DHC2 (Axonemal Dynein Heavy Chain 2___(1 of 1) PTHR10676//PTHR10676:SF137 - DYNEIN HEAVY CHAIN FAMILY PROTEIN // DYNEIN HEAVY CHAIN 1, AXONEMAL) in Chlamydomonas reinhardtii

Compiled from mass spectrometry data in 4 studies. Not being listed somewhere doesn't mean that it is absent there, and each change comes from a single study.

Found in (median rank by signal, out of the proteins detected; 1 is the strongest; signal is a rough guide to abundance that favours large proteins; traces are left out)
- cultured cells | rank 1900 of 3500 (1 study)

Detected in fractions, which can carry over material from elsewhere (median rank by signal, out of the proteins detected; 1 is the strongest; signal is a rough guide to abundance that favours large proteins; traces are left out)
- flagella, membrane and matrix | rank 43 of 560 (1 study)
- cilia | rank 64 of 940 (1 study)

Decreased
- Chlamydomonas reinhardtii cells grown photoautotrophically in TP medium (strains CC-124, CC-125 and CC-4375 IFT46::YFP); high light for 24 h vs normal light: 1.9x (n=12)